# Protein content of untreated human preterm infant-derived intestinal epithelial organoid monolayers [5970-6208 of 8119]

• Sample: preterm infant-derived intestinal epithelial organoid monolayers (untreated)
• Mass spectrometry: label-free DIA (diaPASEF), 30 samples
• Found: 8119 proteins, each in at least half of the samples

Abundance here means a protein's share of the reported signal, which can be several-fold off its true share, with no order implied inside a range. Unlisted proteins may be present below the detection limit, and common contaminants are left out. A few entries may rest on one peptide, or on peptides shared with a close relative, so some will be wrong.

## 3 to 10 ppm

| Gene | Accession |
| --- | --- |
| ABCG1 | P45844 |
| ACOT2 | P49753 |
| ACTR8 | Q9H981 |
| ACVR2A | P27037 |
| ACYP2 | P14621 |
| AJUBA | Q96IF1 |
| ALS2CL | Q60I27 |
| AP3M2 | P53677 |
| AP4M1 | O00189 |
| APC | P25054 |
| APOBEC3F | Q8IUX4 |
| ARID3B | Q8IVW6 |
| ARPP19 | P56211 |
| ATG14 | Q6ZNE5 |
| ATP11C | Q8NB49 |
| ATP5PF | P18859 |
| ATP9B | O43861 |
| ATRX | P46100 |
| AVEN | Q9NQS1 |
| B3GNT5 | Q9BYG0 |
| B4GAT1 | O43505 |
| BCO1 | Q9HAY6 |
| BDKRB2 | P30411 |
| BEND7 | Q8N7W2 |
| BRWD3 | Q6RI45 |
| C4orf33 | Q8N1A6 |
| C6orf89 | Q6UWU4 |
| CACUL1 | Q86Y37 |
| CARD6 | Q9BX69 |
| CAV1 | Q03135 |
| CBFB | Q13951 |
| CCDC50 | Q8IVM0 |
| CCN2 | P29279 |
| CDC42EP2 | O14613 |
| CDH3 | P22223 |
| CDK15 | Q96Q40 |
| CHKA | P35790 |
| CNEP1R1 | Q8N9A8 |
| CNKSR1 | Q969H4 |
| COL4A3 | Q01955 |
| COL6A1 | P12109 |
| COL7A1 | Q02388 |
| COP1 | Q8NHY2 |
| CRACR2B | Q8N4Y2 |
| CRLS1 | Q9UJA2 |
| CRTC1 | Q6UUV9 |
| CTIF | O43310 |
| CYTH1 | Q15438 |
| DCP2 | Q8IU60 |
| DCUN1D3 | Q8IWE4 |
| DDX56 | Q9NY93 |
| DENND2B | P78524 |
| DGKZ | Q13574 |
| DHPS | P49366 |
| DHX35 | Q9H5Z1 |
| DHX57 | Q6P158 |
| DNAJA4 | Q8WW22 |
| DNAJB4 | Q9UDY4 |
| DNAJC16 | Q9Y2G8 |
| DOP1A | Q5JWR5 |
| DPYSL4 | O14531 |
| DTNBP1 | Q96EV8 |
| EBAG9 | O00559 |
| ELP4 | Q96EB1 |
| EPG5 | Q9HCE0 |
| EPHA1 | P21709 |
| ERCC2 | P18074 |
| ERI3 | O43414 |
| EXT1 | Q16394 |
| FAM118B | Q9BPY3 |
| FAM53B | Q14153 |
| FBXL12 | Q9NXK8 |
| FBXO3 | Q9UK99 |
| FBXO42 | Q6P3S6 |
| FBXW9 | Q5XUX1 |
| FMNL2 | Q96PY5 |
| FNIP1 | Q8TF40 |
| GALNT11 | Q8NCW6 |
| GATA5 | Q9BWX5 |
| GGNBP2 | Q9H3C7 |
| GGT6 | Q6P531 |
| GNA12 | Q03113 |
| GNL3L | Q9NVN8 |
| GNPTG | Q9UJJ9 |
| GPR180 | Q86V85 |
| GPX8 | Q8TED1 |
| GRPEL2 | Q8TAA5 |
| GTF2H4 | Q92759 |
| HDAC11 | Q96DB2 |
| HELZ | P42694 |
| HIF1AN | Q9NWT6 |
| HMBOX1 | Q6NT76 |
| IL2RG | P31785 |
| IMP3 | Q9NV31 |
| INO80C | Q6PI98 |
| INPP5B | P32019 |
| INTS8 | Q75QN2 |
| IPMK | Q8NFU5 |
| JUNB | P17275 |
| KAT7 | O95251 |
| KCNQ1 | P51787 |
| KCTD14 | Q9BQ13 |
| KCTD9 | Q7L273 |
| KLF5 | Q13887 |
| KNTC1 | P50748 |
| LAPTM4A | Q15012 |
| LDAF1 | Q96B96 |
| LIAS | O43766 |
| LRIF1 | Q5T3J3 |
| LRRC66 | Q68CR7 |
| LSM14B | Q9BX40 |
| MADD | Q8WXG6 |
| MAP2K7 | O14733 |
| MAP7D1 | Q3KQU3 |
| MAP7D2 | Q96T17 |
| MARCHF3 | Q86UD3 |
| MED18 | Q9BUE0 |
| MED24 | O75448 |
| MED4 | Q9NPJ6 |
| MIB1 | Q86YT6 |
| MLXIPL | Q9NP71 |
| MOCS3 | O95396 |
| MPHOSPH8 | Q99549 |
| MPP1 | Q00013 |
| MRGBP | Q9NV56 |
| MRM1 | Q6IN84 |
| MSRB2 | Q9Y3D2 |
| MTG1 | Q9BT17 |
| MTMR12 | Q9C0I1 |
| NADK | O95544 |
| NAGS | Q8N159 |
| NCOA4 | Q13772 |
| NELL2 | Q99435 |
| NISCH | Q9Y2I1 |
| NKRF | O15226 |
| NOXO1 | Q8NFA2 |
| NR1H4 | Q96RI1 |
| NUP42 | O15504 |
| OSBPL7 | Q9BZF2 |
| OTULIN | Q96BN8 |
| PAAF1 | Q9BRP4 |
| PANK2 | Q9BZ23 |
| PAQR8 | Q8TEZ7 |
| PCNT | O95613 |
| PCOLCE | Q15113 |
| PCSK9 | Q8NBP7 |
| PEA15 | Q15121 |
| PEX12 | O00623 |
| PGAP6 | Q9HCN3 |
| PHLDB2 | Q86SQ0 |
| PIGM | Q9H3S5 |
| PIN4 | Q9Y237 |
| PIP4K2A | P48426 |
| PIP5K1A | Q99755 |
| PMS2P11 | Q13670 |
| POLD2 | P49005 |
| POLR1B | Q9H9Y6 |
| POLR2F | P61218 |
| POLR2L | P62875 |
| PPP2R5B | Q15173 |
| PROSER1 | Q86XN7 |
| RAB3A | P20336 |
| RAB3IP | Q96QF0 |
| RALGAPA1 | Q6GYQ0 |
| RANBP10 | Q6VN20 |
| RANBP6 | O60518 |
| RAPGEF1 | Q13905 |
| RB1 | P06400 |
| RBBP6 | Q7Z6E9 |
| RBM33 | Q96EV2 |
| RBM45 | Q8IUH3 |
| RFFL | Q8WZ73 |
| RIT1 | Q92963 |
| RMDN2 | Q96LZ7 |
| RMND5A | Q9H871 |
| RNF113A | O15541 |
| RNF13 | O43567 |
| RNF186 | Q9NXI6 |
| RNPEPL1 | Q9HAU8 |
| RPP21 | Q9H633 |
| RPS6KB1 | P23443 |
| RUFY2 | Q8WXA3 |
| SAMD9 | Q5K651 |
| SAT2 | Q96F10 |
| SBNO1 | A3KN83 |
| SCRN3 | Q0VDG4 |
| SECISBP2L | Q93073 |
| SELENOK | Q9Y6D0 |
| SETD1A | O15047 |
| SETX | Q7Z333 |
| SHROOM1 | Q2M3G4 |
| SLC30A4 | O14863 |
| SLC49A4 | Q96SL1 |
| SLC50A1 | Q9BRV3 |
| SLC7A4 | O43246 |
| SLC7A9 | P82251 |
| SLC9A6 | Q92581 |
| SLFN5 | Q08AF3 |
| SMARCD1 | Q96GM5 |
| SMC5 | Q8IY18 |
| SMC6 | Q96SB8 |
| SMCR8 | Q8TEV9 |
| SNX11 | Q9Y5W9 |
| SNX24 | Q9Y343 |
| SOX9 | P48436 |
| SPRY4 | Q9C004 |
| STARD3NL | O95772 |
| STARD5 | Q9NSY2 |
| STK16 | O75716 |
| SUDS3 | Q9H7L9 |
| TAB3 | Q8N5C8 |
| TAF2 | Q6P1X5 |
| TEAD3 | Q99594 |
| TENT4B | Q8NDF8 |
| TMEM161B | Q8NDZ6 |
| TMEM201 | Q5SNT2 |
| TMEM38A | Q9H6F2 |
| TNIP2 | Q8NFZ5 |
| TRAF3 | Q13114 |
| TRAF7 | Q6Q0C0 |
| TRANK1 | O15050 |
| TTC4 | O95801 |
| UBE2E1 | P51965 |
| UBE2F | Q969M7 |
| UBE2J2 | Q8N2K1 |
| UBR3 | Q6ZT12 |
| URI1 | O94763 |
| USP19 | O94966 |
| USP43 | Q70EL4 |
| VANGL1 | Q8TAA9 |
| VPS72 | Q15906 |
| VSIG1 | Q86XK7 |
| WDFY3 | Q8IZQ1 |
| XK | P51811 |
| XYLT2 | Q9H1B5 |
| ZC3H7A | Q8IWR0 |
| ZFAND6 | Q6FIF0 |
| ZNF592 | Q92610 |
| ZNF609 | O15014 |